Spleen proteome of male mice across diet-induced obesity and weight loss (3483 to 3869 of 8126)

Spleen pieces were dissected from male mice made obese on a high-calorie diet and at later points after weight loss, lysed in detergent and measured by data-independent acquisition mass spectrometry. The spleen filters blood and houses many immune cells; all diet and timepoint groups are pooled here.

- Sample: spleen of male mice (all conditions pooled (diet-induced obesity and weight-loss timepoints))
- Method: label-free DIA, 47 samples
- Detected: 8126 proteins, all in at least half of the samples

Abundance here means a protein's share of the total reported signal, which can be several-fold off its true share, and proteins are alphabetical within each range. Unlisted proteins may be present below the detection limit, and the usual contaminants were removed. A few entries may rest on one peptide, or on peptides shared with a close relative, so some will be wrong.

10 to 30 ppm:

| Gene name | Accession | Protein name |
| --- | --- | --- |
| Abhd17b | Q7M759 | Alpha/beta hydrolase domain-containing protein 17B |
| Acaca | Q5SWU9 | Acetyl-CoA carboxylase 1 |
| Acsl6 | Q91WC3 | Long-chain-fatty-acid--CoA ligase 6 |
| Acss2 | Q9QXG4 | Acetyl-coenzyme A synthetase, cytoplasmic |
| Acy1 | Q99JW2 | Aminoacylase-1 |
| Acyp2 | P56375 | Acylphosphatase-2 |
| Adar | Q99MU3 | Double-stranded RNA-specific adenosine deaminase |
| Afm | O89020 | Afamin |
| Ago4 | Q8CJF8 | Protein argonaute-4 |
| Akap13 | E9Q394 | A-kinase anchor protein 13 |
| Akt1 | P31750 | RAC-alpha serine/threonine-protein kinase |
| Aldh1a7 | O35945 | Aldehyde dehydrogenase, cytosolic 1 |
| Alg10b | Q3UGP8 | Dol-P-Glc:Glc(2)Man(9)GlcNAc(2)-PP-Dol alpha-1,2-glucosyltransferase |
| Ambp | Q07456 | Protein AMBP |
| Anapc2 | Q8BZQ7 | Anaphase-promoting complex subunit 2 |
| Ankrd17 | Q99NH0 | Ankyrin repeat domain-containing protein 17 |
| Ano10 | Q8BH79 | Anoctamin-10 |
| Apoc1 | P34928 | Apolipoprotein C-I |
| Arhgap12 | Q8C0D4 | Rho GTPase-activating protein 12 |
| Arhgap15 | Q811M1 | Rho GTPase-activating protein 15 |
| Arid1b | E9Q4N7 | AT-rich interactive domain-containing protein 1B |
| Arih1 | Q9Z1K5 | E3 ubiquitin-protein ligase ARIH1 |
| Armt1 | A6H630 | Damage-control phosphatase ARMT1 |
| Arvcf | P98203 | Splicing regulator ARVCF |
| Ash2l | Q91X20 | Set1/Ash2 histone methyltransferase complex subunit ASH2 |
| Atg4b | Q8BGE6 | Cysteine protease ATG4B |
| Atp6v0a2 | P15920 | V-type proton ATPase 116 kDa subunit a 2 |
| Auh | Q9JLZ3 | Methylglutaconyl-CoA hydratase, mitochondrial |
| B4galt1 | P15535 | Beta-1,4-galactosyltransferase 1 |
| Baz1a | O88379 | Bromodomain adjacent to zinc finger domain protein 1A |
| Bckdha | P50136 | 2-oxoisovalerate dehydrogenase subunit alpha, mitochondrial |
| Bnip2 | O54940 | BCL2/adenovirus E1B 19 kDa protein-interacting protein 2 |
| Bop1 | P97452 | Ribosome biogenesis protein BOP1 |
| Borcs5 | Q9D920 | BLOC-1-related complex subunit 5 |
| Btla | Q7TSA3 | B- and T-lymphocyte attenuator |
| Caap1 | Q8VDY9 | Caspase activity and apoptosis inhibitor 1 |
| Cadps/Cadps2 | Q80TJ1 | Calcium-dependent secretion activator 1 |
| Camk2g | Q923T9 | Calcium/calmodulin-dependent protein kinase type II subunit gamma |
| Casp7 | P97864 | Caspase-7 |
| Ccdc175 | E9PVB3 | Coiled-coil domain-containing protein 175 |
| Ccdc50 | Q810U5 | Coiled-coil domain-containing protein 50 |
| Ccm2 | Q8K2Y9 | Cerebral cavernous malformations protein 2 homolog |
| Ccnh | Q61458 | Cyclin-H |
| Cd19 | P25918 | B-lymphocyte antigen CD19 |
| Cd1d1 | P11609 | Antigen-presenting glycoprotein CD1d1 |
| Cd2 | P08920 | T-cell surface antigen CD2 |
| Cd200 | O54901 | OX-2 membrane glycoprotein |
| Cd247 | P24161 | T-cell surface glycoprotein CD3 zeta chain |
| Cd3g | P11942 | T-cell surface glycoprotein CD3 gamma chain |
| Cd8b | P10300 | T-cell surface glycoprotein CD8 beta chain |
| Cdc16 | Q8R349 | Cell division cycle protein 16 homolog |
| Cdc40 | Q9DC48 | Pre-mRNA-processing factor 17 |
| Cdk2 | P97377 | Cyclin-dependent kinase 2 |
| Cdk5 | P49615 | Cyclin-dependent kinase 5 |
| Cdk7 | Q03147 | Cyclin-dependent kinase 7 |
| Ces1f | Q91WU0 | Carboxylesterase 1F |
| Cfdp1 | O88271 | Craniofacial development protein 1 |
| Cherp | Q8CGZ0 | Calcium homeostasis endoplasmic reticulum protein |
| Ciapin1 | Q8WTY4 | Anamorsin |
| Clcc1 | Q99LI2 | Chloride channel CLIC-like protein 1 |
| Cln5 | Q3UMW8 | Bis(monoacylglycero)phosphate synthase CLN5 |
| Clpx | Q9JHS4 | ATP-dependent clpX-like chaperone, mitochondrial |
| Cmah | Q61419 | Cytidine monophosphate-N-acetylneuraminic acid hydroxylase |
| Cnot2 | Q8C5L3 | CCR4-NOT transcription complex subunit 2 |
| Cog3 | Q8CI04 | Conserved oligomeric Golgi complex subunit 3 |
| Cog6 | Q8R3I3 | Conserved oligomeric Golgi complex subunit 6 |
| Col15a1 | O35206 | Collagen alpha-1(XV) chain |
| Col16a1 | Q8BLX7 | Collagen alpha-1(XVI) chain |
| Commd1 | Q8K4M5 | COMM domain-containing protein 1 |
| Commd9 | Q8K2Q0 | COMM domain-containing protein 9 |
| Coq9 | Q8K1Z0 | Ubiquinone biosynthesis protein COQ9, mitochondrial |
| Cpa3 | P15089 | Mast cell carboxypeptidase A |
| Cpne2 | P59108 | Copine-2 |
| Crbn | Q8C7D2 | Protein cereblon |
| Crot | Q9DC50 | Peroxisomal carnitine O-octanoyltransferase |
| Csnk1d | Q9DC28 | Casein kinase I isoform delta |
| Cwc15 | Q9JHS9 | Spliceosome-associated protein CWC15 homolog |
| D8Ertd738e | Q8R1F0 | Leydig cell tumor 10 kDa protein homolog |
| Dap3 | Q9ER88 | Small ribosomal subunit protein mS29 |
| Dbn1 | Q9QXS6 | Drebrin |
| Dcaf13 | Q6PAC3 | DDB1- and CUL4-associated factor 13 |
| Dclk1 | Q9JLM8 | Serine/threonine-protein kinase DCLK1 |
| Ddx3y | Q62095 | ATP-dependent RNA helicase DDX3Y |
| Ddx41 | Q91VN6 | Probable ATP-dependent RNA helicase DDX41 |
| Dennd2d | Q91VV4 | DENN domain-containing protein 2D |
| Dgkz | Q80UP3 | Diacylglycerol kinase zeta |
| Dglucy | Q8BH86 | D-glutamate cyclase, mitochondrial |
| Dhx29 | Q6PGC1 | ATP-dependent RNA helicase DHX29 |
| Dimt1 | Q9D0D4 | Dimethyladenosine transferase |
| Dlgap4 | B1AZP2 | Disks large-associated protein 4 |
| Dnajc10 | Q9DC23 | DnaJ homolog subfamily C member 10 |
| Dok2 | O70469 | Docking protein 2 |
| Dph5 | Q9CWQ0 | Diphthine methyl ester synthase |
| Drosha | Q5HZJ0 | Ribonuclease 3 |
| Dsp | E9Q557 | Desmoplakin |
| Edrf1 | Q6GQV7 | Erythroid differentiation-related factor 1 |
| Eed | Q921E6 | Polycomb protein EED |
| Efemp1 | Q8BPB5 | EGF-containing fibulin-like extracellular matrix protein 1 |
| Emc7 | Q9EP72 | Endoplasmic reticulum membrane protein complex subunit 7 |
| Enpp1 | P06802 | Ectonucleotide pyrophosphatase/phosphodiesterase family member 1 |
| Epc2 | Q8C0I4 | Enhancer of polycomb homolog 2 |
| Ergic3 | Q9CQE7 | Endoplasmic reticulum-Golgi intermediate compartment protein 3 |
| Evi2a | P20934 | Protein EVI2A |
| Exoc3 | Q6KAR6 | Exocyst complex component 3 |
| Exosc1 | Q9DAA6 | Exosome complex component CSL4 |
| Fahd2a | Q3TC72 | Oxaloacetate tautomerase Fahd2a, mitochondrial |
| Fam210b | Q9D8B6 | Protein FAM210B, mitochondrial |
| Fastkd2 | Q922E6 | FAST kinase domain-containing protein 2, mitochondrial |
| Fbxo4 | Q8CHQ0 | F-box only protein 4 |
| Fbxo42 | Q6PDJ6 | F-box only protein 42 |
| Fcgr1 | P26151 | High affinity immunoglobulin gamma Fc receptor I |
| Fem1al/Fem1aa | Q8C0T1 | Protein fem-1 homolog A-like |
| Flad1 | Q8R123 | FAD synthase |
| Foxp1 | P58462 | Forkhead box protein P1 |
| Frem3 | Q5H8B9 | FRAS1-related extracellular matrix protein 3 |
| Frmd8 | Q3UFK8 | FERM domain-containing protein 8 |
| Fxn | O35943 | Frataxin, mitochondrial |
| Gaa | P70699 | Lysosomal alpha-glucosidase |
| Galc | P54818 | Galactocerebrosidase |
| Gfer | P56213 | FAD-linked sulfhydryl oxidase ALR |
| Gga2 | Q6P5E6 | ADP-ribosylation factor-binding protein GGA2 |
| Ggh | Q9Z0L8 | Gamma-glutamyl hydrolase |
| Git1 | Q68FF6 | ARF GTPase-activating protein GIT1 |
| Gna11 | P21278 | Guanine nucleotide-binding protein subunit alpha-11 |
| Gnb4 | P29387 | Guanine nucleotide-binding protein subunit beta-4 |
| Golga2 | Q921M4 | Golgin subfamily A member 2 |
| Golga5 | Q9QYE6 | Golgin subfamily A member 5 |
| Gpld1 | O70362 | Phosphatidylinositol-glycan-specific phospholipase D |
| Gpn1 | Q8VCE2 | GPN-loop GTPase 1 |
| Grwd1 | Q810D6 | Glutamate-rich WD repeat-containing protein 1 |
| Gstk1 | Q9DCM2 | Glutathione S-transferase kappa 1 |
| Gstz1 | Q9WVL0 | Maleylacetoacetate isomerase |
| H2-T23 | P06339 | H-2 class I histocompatibility antigen, D-37 alpha chain |
| Hacd2 | Q9D3B1 | Very-long-chain (3R)-3-hydroxyacyl-CoA dehydratase 2 |
| Heatr5b | Q8C547 | HEAT repeat-containing protein 5B |
| Hectd3 | Q3U487 | E3 ubiquitin-protein ligase HECTD3 |
| Helz2 | E9QAM5 | 3'-5' exoribonuclease HELZ2 |
| Higd1a | Q9JLR9 | HIG1 domain family member 1A, mitochondrial |
| Hip1 | Q8VD75 | Huntingtin-interacting protein 1 |
| Hpgds | Q9JHF7 | Hematopoietic prostaglandin D synthase |
| Hscb | Q8K3A0 | Iron-sulfur cluster co-chaperone protein HscB |
| Hspa12a | Q8K0U4 | Heat shock 70 kDa protein 12A |
| Htatsf1 | Q8BGC0 | 17S U2 SnRNP complex component HTATSF1 |
| Hydin | Q80W93 | Hydrocephalus-inducing protein |
| Ifih1 | Q8R5F7 | Interferon-induced helicase C domain-containing protein 1 |
| Ints7 | Q7TQK1 | Integrator complex subunit 7 |
| Irag2 | Q60664 | Inositol 1,4,5-triphosphate receptor associated 2 |
| Irf2 | P23906 | Interferon regulatory factor 2 |
| Irf4 | Q64287 | Interferon regulatory factor 4 |
| Irf8 | P23611 | Interferon regulatory factor 8 |
| Isg20l2 | Q3U1G5 | Interferon-stimulated 20 kDa exonuclease-like 2 |
| Itch | Q8C863 | E3 ubiquitin-protein ligase Itchy |
| Itgav | P43406 | Integrin alpha-V |
| Kank2 | Q8BX02 | KN motif and ankyrin repeat domain-containing protein 2 |
| Kdsr | Q6GV12 | 3-ketodihydrosphingosine reductase |
| Klc4 | Q9DBS5 | Kinesin light chain 4 |
| Krr1 | Q8BGA5 | KRR1 small subunit processome component homolog |
| Lgals8 | Q9JL15 | Galectin-8 |
| Lgalsl | Q8VED9 | Galectin-related protein |
| Lnpk | Q7TQ95 | Endoplasmic reticulum junction formation protein lunapark |
| Loxl1 | P97873 | Lysyl oxidase homolog 1 |
| Lrp1b | Q9JI18 | Low-density lipoprotein receptor-related protein 1B |
| Lrrc25 | Q8K1T1 | Leucine-rich repeat-containing protein 25 |
| Lrrc8c | Q8R502 | Volume-regulated anion channel subunit LRRC8C |
| Lsm1 | Q8VC85 | U6 snRNA-associated Sm-like protein LSm1 |
| Lyrm4 | Q8K215 | LYR motif-containing protein 4 |
| Lztfl1 | Q9JHQ5 | Leucine zipper transcription factor-like protein 1 |
| Mad1l1 | Q9WTX8 | Mitotic spindle assembly checkpoint protein MAD1 |
| Malt1 | Q2TBA3 | Mucosa-associated lymphoid tissue lymphoma translocation protein 1 homolog |
| Mapk9 | Q9WTU6 | Mitogen-activated protein kinase 9 |
| Mark2 | Q05512 | Serine/threonine-protein kinase MARK2 |
| Mavs | Q8VCF0 | Mitochondrial antiviral-signaling protein |
| Max | P28574 | Protein max |
| Maz | P56671 | Myc-associated zinc finger protein |
| Mepce | Q8K3A9 | 7SK snRNA methylphosphate capping enzyme |
| Mfap1a/Mfap1b | C0HKD8 | Microfibrillar-associated protein 1A |
| Mia2 | Q91ZV0 | Melanoma inhibitory activity protein 2 |
| Mlkl | Q9D2Y4 | Mixed lineage kinase domain-like protein |
| Mms19 | Q9D071 | MMS19 nucleotide excision repair protein homolog |
| Mpig6b | D7PDD4 | Megakaryocyte and platelet inhibitory receptor G6b |
| Mprip | P97434 | Myosin phosphatase Rho-interacting protein |
| Mrgbp | Q9DAT2 | MRG/MORF4L-binding protein |
| Mrpl15 | Q9CPR5 | Large ribosomal subunit protein uL15m |
| Mrpl16 | Q99N93 | Large ribosomal subunit protein uL16m |
| Mrpl41 | Q9CQN7 | Large ribosomal subunit protein mL41 |
| Mrpl45 | Q9D0Q7 | Large ribosomal subunit protein mL45 |
| Mrpl47 | Q8K2Y7 | Large ribosomal subunit protein uL29m |
| Mrpl54 | Q9CPW3 | Large ribosomal subunit protein mL54 |
| Mrps17 | Q9CQE3 | Small ribosomal subunit protein uS17m |
| Mrps22 | Q9CXW2 | Small ribosomal subunit protein mS22 |
| Mrps23 | Q8VE22 | Small ribosomal subunit protein mS23 |
| Mrps28 | Q9CY16 | Small ribosomal subunit protein bS1m |
| Mrps30 | Q9D0G0 | Large ribosomal subunit protein mL65 |
| Mtmr6 | Q8VE11 | Phosphatidylinositol-3,5-bisphosphate 3-phosphatase MTMR6 |
| Myo1b | P46735 | Unconventional myosin-Ib |
| Myo5a | Q99104 | Unconventional myosin-Va |
| Naa40 | Q8VE10 | N-alpha-acetyltransferase 40 |
| Naprt | Q8CC86 | Nicotinate phosphoribosyltransferase |
| Ncbp2 | Q9CQ49 | Nuclear cap-binding protein subunit 2 |
| Ncbp3 | Q8BZR9 | Nuclear cap-binding protein subunit 3 |
| Ndufv3 | Q8BK30 | NADH dehydrogenase [ubiquinone] flavoprotein 3, mitochondrial |
| Nelfa | Q8BG30 | Negative elongation factor A |
| Nemf | Q8CCP0 | Ribosome quality control complex subunit NEMF |
| Nfatc2 | Q60591 | Nuclear factor of activated T-cells, cytoplasmic 2 |
| Nfkbia | Q9Z1E3 | NF-kappa-B inhibitor alpha |
| Nipbl | Q6KCD5 | Nipped-B-like protein |
| Nlrx1 | Q3TL44 | NLR family member X1 |
| Nol6 | Q8R5K4 | Nucleolar protein 6 |
| Nol9 | Q3TZX8 | Polynucleotide 5'-hydroxyl-kinase NOL9 |
| Nosip | Q9D6T0 | Nitric oxide synthase-interacting protein |
| Npc1 | O35604 | NPC intracellular cholesterol transporter 1 |
| Npnt | Q91V88 | Nephronectin |
| Nsmce2 | Q91VT1 | E3 SUMO-protein ligase NSE2 |
| Nubp2 | Q9R061 | Cytosolic Fe-S cluster assembly factor NUBP2 |
| Ormdl2 | Q9CQZ0 | ORM1-like protein 2 |
| Osbpl10 | S4R1M9 | Oxysterol-binding protein-related protein 10 |
| Osbpl9 | A2A8Z1 | Oxysterol-binding protein-related protein 9 |
| P01636 | P01636 | Ig kappa chain V-V region MOPC 149 |
| P01660 | P01660 | Ig kappa chain V-III region PC 3741/TEPC 111 |
| P01662 | P01662 | Ig kappa chain V-III region ABPC 22/PC 9245 |
| P01741 | P01741 | Ig heavy chain V region |
| P03976 | P03976 | Ig kappa chain V-II region 17S29.1 |
| P03977 | P03977 | Ig kappa chain V-III region 50S10.1 |
| Paf1 | Q8K2T8 | RNA polymerase II-associated factor 1 homolog |
| Pakap | O54931 | PALM2-AKAP2 fusion protein |
| Pald1 | P70261 | Paladin |
| Parn | Q8VDG3 | Poly(A)-specific ribonuclease PARN |
| Paxbp1 | P58501 | PAX3- and PAX7-binding protein 1 |
| Pcbd1 | P61458 | Pterin-4-alpha-carbinolamine dehydratase |
| Pcyt2 | Q922E4 | Ethanolamine-phosphate cytidylyltransferase |
| Pde5a | Q8CG03 | cGMP-specific 3',5'-cyclic phosphodiesterase |
| Pdpr | Q7TSQ8 | Pyruvate dehydrogenase phosphatase regulatory subunit, mitochondrial |
| Pex12 | Q8VC48 | Peroxisome assembly protein 12 |
| Pfkfb4 | Q6DTY7 | 6-phosphofructo-2-kinase/fructose-2,6-bisphosphatase 4 |
| Pggt1b | Q8BUY9 | Geranylgeranyl transferase type-1 subunit beta |
| Pgm2l1 | Q8CAA7 | Glucose 1,6-bisphosphate synthase |
| Phf6 | Q9D4J7 | PHD finger protein 6 |
| Pilra | Q2YFS3 | Paired immunoglobulin-like type 2 receptor alpha |
| Pip4k2b | Q80XI4 | Phosphatidylinositol 5-phosphate 4-kinase type-2 beta |
| Pitpnc1 | Q8K4R4 | Cytoplasmic phosphatidylinositol transfer protein 1 |
| Pkig | O70139 | cAMP-dependent protein kinase inhibitor gamma |
| Plb1 | Q3TTY0 | Phospholipase B1, membrane-associated |
| Plcb3 | P51432 | 1-phosphatidylinositol 4,5-bisphosphate phosphodiesterase beta-3 |
| Plcd1 | Q8R3B1 | 1-phosphatidylinositol 4,5-bisphosphate phosphodiesterase delta-1 |
| Plekhf2 | Q91WB4 | Pleckstrin homology domain-containing family F member 2 |
| Plpp3 | Q99JY8 | Phospholipid phosphatase 3 |
| Plxnb2 | B2RXS4 | Plexin-B2 |
| Pofut1 | Q91ZW2 | GDP-fucose protein O-fucosyltransferase 1 |
| Pole | Q9WVF7 | DNA polymerase epsilon catalytic subunit A |
| Polr2i | P60898 | DNA-directed RNA polymerase II subunit RPB9 |
| Ppie | Q9QZH3 | Peptidyl-prolyl cis-trans isomerase E |
| Ppif | Q99KR7 | Peptidyl-prolyl cis-trans isomerase F, mitochondrial |
| Ppil3 | Q9D6L8 | Peptidyl-prolyl cis-trans isomerase-like 3 |
| Ppp4r1 | Q8K2V1 | Serine/threonine-protein phosphatase 4 regulatory subunit 1 |
| Pptc7 | Q6NVE9 | Protein phosphatase PTC7 homolog |
| Prkab1 | Q9R078 | 5'-AMP-activated protein kinase subunit beta-1 |
| Prmt5 | Q8CIG8 | Protein arginine N-methyltransferase 5 |
| Prune1 | Q8BIW1 | Exopolyphosphatase PRUNE1 |
| Psen1 | P49769 | Presenilin-1 |
| Psmd10 | Q9Z2X2 | 26S proteasome non-ATPase regulatory subunit 10 |
| Psmg1 | Q9JK23 | Proteasome assembly chaperone 1 |
| Ptcd3 | Q14C51 | Small ribosomal subunit protein mS39 |
| Ptpn23 | Q6PB44 | Tyrosine-protein phosphatase non-receptor type 23 |
| Pum2 | Q80U58 | Pumilio homolog 2 |
| Pus1 | Q9WU56 | Pseudouridylate synthase 1 homolog |
| Pus10 | Q9D3U0 | tRNA pseudouridine synthase Pus10 |
| Pwp1 | Q99LL5 | Periodic tryptophan protein 1 homolog |
| Pwp2 | Q8BU03 | Periodic tryptophan protein 2 homolog |
| Rabac1 | Q9Z0S9 | Prenylated Rab acceptor protein 1 |
| Rabgap1 | A2AWA9 | Rab GTPase-activating protein 1 |
| Ranbp10 | Q6VN19 | Ran-binding protein 10 |
| Ranbp9 | P69566 | Ran-binding protein 9 |
| Rapgef2 | Q8CHG7 | Rap guanine nucleotide exchange factor 2 |
| Rbm15 | Q0VBL3 | RNA-binding protein 15 |
| Rbm38 | Q62176 | RNA-binding protein 38 |
| Rbm42 | Q91V81 | RNA-binding protein 42 |
| Rbp1 | Q00915 | Retinol-binding protein 1 |
| Rcn2 | Q8BP92 | Reticulocalbin-2 |
| Rdh14 | Q9ERI6 | Retinol dehydrogenase 14 |
| Rgs3 | Q9DC04 | Regulator of G-protein signaling 3 |
| Rhob | P62746 | Rho-related GTP-binding protein RhoB |
| Ripor2 | Q80U16 | Rho family-interacting cell polarization regulator 2 |
| Rnaseh2a | Q9CWY8 | Ribonuclease H2 subunit A |
| Rnf123 | Q5XPI3 | E3 ubiquitin-protein ligase RNF123 |
| Rngtt | O55236 | mRNA-capping enzyme |
| Rpap3 | Q9D706 | RNA polymerase II-associated protein 3 |
| Rpe | Q8VEE0 | Ribulose-phosphate 3-epimerase |
| Rpp25l | Q99JH1 | Ribonuclease P protein subunit p25-like protein |
| Rpp30 | O88796 | Ribonuclease P protein subunit p30 |
| Rprd2 | Q6NXI6 | Regulation of nuclear pre-mRNA domain-containing protein 2 |
| Rrp1 | P56183 | Ribosomal RNA processing protein 1 homolog A |
| Rrp1b | Q91YK2 | Ribosomal RNA processing protein 1 homolog B |
| Saa4 | P31532 | Serum amyloid A-4 protein |
| Sap30bp | Q02614 | SAP30-binding protein |
| Sars2 | Q9JJL8 | Serine--tRNA ligase, mitochondrial |
| Sbf1 | Q6ZPE2 | Myotubularin-related protein 5 |
| Scamp2 | Q9ERN0 | Secretory carrier-associated membrane protein 2 |
| Scfd2 | Q8BTY8 | Sec1 family domain-containing protein 2 |
| Scrib | Q80U72 | Protein scribble homolog |
| Selp | Q01102 | P-selectin |
| Senp7 | Q8BUH8 | Sentrin-specific protease 7 |
| Serf2 | P84102 | Small EDRK-rich factor 2 |
| Serpinf2 | Q61247 | Alpha-2-antiplasmin |
| Sft2d2 | Q8VD57 | Vesicle transport protein SFT2B |
| Sgcd | P82347 | Delta-sarcoglycan |
| Sh3glb2 | Q8R3V5 | Endophilin-B2 |
| Slc12a2 | P55012 | Solute carrier family 12 member 2 |
| Slc1a5 | P51912 | Neutral amino acid transporter B(0) |
| Slc25a21 | Q8BZ09 | Mitochondrial 2-oxodicarboxylate carrier |
| Slc25a35 | Q5SWT3 | Solute carrier family 25 member 35 |
| Slc25a37 | Q920G8 | Mitoferrin-1 |
| Slc2a1 | P17809 | Solute carrier family 2, facilitated glucose transporter member 1 |
| Slc35b1 | P97858 | Solute carrier family 35 member B1 |
| Slc40a1 | Q9JHI9 | Ferroportin |
| Slc43a1 | Q8BSM7 | Large neutral amino acids transporter small subunit 3 |
| Slfn5 | Q8CBA2 | Schlafen family member 5 |
| Smarcd3 | Q6P9Z1 | SWI/SNF-related matrix-associated actin-dependent regulator of chromatin subfamily D member 3 |
| Smyd5 | Q3TYX3 | Protein-lysine N-trimethyltransferase SMYD5 |
| Sntb1 | Q99L88 | Beta-1-syntrophin |
| Sptlc1 | O35704 | Serine palmitoyltransferase 1 |
| Src | P05480 | Proto-oncogene tyrosine-protein kinase Src |
| Strbp | Q91WM1 | Spermatid perinuclear RNA-binding protein |
| Stub1 | Q9WUD1 | E3 ubiquitin-protein ligase CHIP |
| Stx12 | Q9ER00 | Syntaxin-12 |
| Stx4 | P70452 | Syntaxin-4 |
| Stxbp1 | O08599 | Syntaxin-binding protein 1 |
| Stxbp5 | Q8K400 | Syntaxin-binding protein 5 |
| Supv3l1 | Q80YD1 | ATP-dependent RNA helicase SUPV3L1, mitochondrial |
| Szrd1 | Q6NXN1 | SUZ RNA-binding domain-containing |
| Taf5 | Q8C092 | Transcription initiation factor TFIID subunit 5 |
| Tamm41 | Q3TUH1 | Phosphatidate cytidylyltransferase, mitochondrial |
| Tax1bp1 | Q3UKC1 | Tax1-binding protein 1 homolog |
| Tbc1d22a | Q8R5A6 | TBC1 domain family member 22A |
| Tbcc | Q8VCN9 | Tubulin-specific chaperone C |
| Tbl1xr1 | Q8BHJ5 | F-box-like/WD repeat-containing protein TBL1XR1 |
| Tbl3 | Q8C4J7 | Transducin beta-like protein 3 |
| Tbrg4 | Q91YM4 | FAST kinase domain-containing protein 4 |
| Tceal5 | Q8CCT4 | Transcription elongation factor A protein-like 5 |
| Tec | P24604 | Tyrosine-protein kinase Tec |
| Tecpr1 | Q80VP0 | Tectonin beta-propeller repeat-containing protein 1 |
| Ten1 | Q9D7K2 | CST complex subunit TEN1 |
| Them6 | Q80ZW2 | Protein THEM6 |
| Tmem126a | Q9D8Y1 | Transmembrane protein 126A |
| Tmem168 | Q91VX9 | Transmembrane protein 168 |
| Tmem205 | Q91XE8 | Transmembrane protein 205 |
| Tmem97 | Q8VD00 | Sigma intracellular receptor 2 |
| Tnfaip8l2 | Q9D8Y7 | Tumor necrosis factor alpha-induced protein 8-like protein 2 |
| Tollip | Q9QZ06 | Toll-interacting protein |
| Trappc2 | Q9CQP2 | Trafficking protein particle complex subunit 2 |
| Trappc2l | Q9JME7 | Trafficking protein particle complex subunit 2-like protein |
| Trim12a | Q99PQ1 | Tripartite motif-containing protein 12A |
| Trmt2a | Q8BNV1 | tRNA (uracil-5-)-methyltransferase homolog A |
| Trpc4ap | Q9JLV2 | Short transient receptor potential channel 4-associated protein |
| Trpv2 | Q9WTR1 | Transient receptor potential cation channel subfamily V member 2 |
| Tsen2 | Q6P7W5 | tRNA-splicing endonuclease subunit Sen2 |
| Tsfm | Q9CZR8 | Elongation factor Ts, mitochondrial |
| Tspan4 | Q9DCK3 | Tetraspanin-4 |
| Tubgcp2 | Q921G8 | Gamma-tubulin complex component 2 |
| Txnip | Q8BG60 | Thioredoxin-interacting protein |
| Ube2j1 | Q9JJZ4 | Ubiquitin-conjugating enzyme E2 J1 |
| Ube4b | Q9ES00 | Ubiquitin conjugation factor E4 B |
| Ubqln4 | Q99NB8 | Ubiquilin-4 |
| Uox | P25688 | Uricase |
| Uprt | B1AVZ0 | Uracil phosphoribosyltransferase homolog |
| Uqcc3 | Q8K2T4 | Ubiquinol-cytochrome-c reductase complex assembly factor 3 |
| Utp18 | Q5SSI6 | U3 small nucleolar RNA-associated protein 18 homolog |
| Utp4 | Q8R2N2 | U3 small nucleolar RNA-associated protein 4 homolog |
| Vps26c | O35075 | Vacuolar protein sorting-associated protein 26C |
| Vsir | Q9D659 | V-type immunoglobulin domain-containing suppressor of T-cell activation |
| Vwa8 | Q8CC88 | von Willebrand factor A domain-containing protein 8 |
| Washc1 | Q8VDD8 | WASH complex subunit 1 |
| Washc2 | Q6PGL7 | WASH complex subunit 2 |
| Wdr11 | Q8K1X1 | WD repeat-containing protein 11 |
| Wdr44 | Q6NVE8 | WD repeat-containing protein 44 |
| Wdr81 | Q5ND34 | WD repeat-containing protein 81 |
| Wdr91 | Q7TMQ7 | WD repeat-containing protein 91 |
| Wtap | Q9ER69 | Pre-mRNA-splicing regulator WTAP |
| Xpo4 | Q9ESJ0 | Exportin-4 |
| Xrcc1 | Q60596 | DNA repair protein XRCC1 |
| Yipf4 | Q8C407 | Protein YIPF4 |
| Yme1l1 | O88967 | ATP-dependent zinc metalloprotease YME1L1 |
| Zc3h15 | Q3TIV5 | Zinc finger CCCH domain-containing protein 15 |
| Zc3hc1 | Q80YV2 | Zinc finger C3HC-type protein 1 |
| Zcchc8 | Q9CYA6 | Zinc finger CCHC domain-containing protein 8 |
| Zfr | O88532 | Zinc finger RNA-binding protein |
| Zmat2 | Q9CPW7 | Zinc finger matrin-type protein 2 |
| Znf512 | Q69Z99 | Zinc finger protein 512 |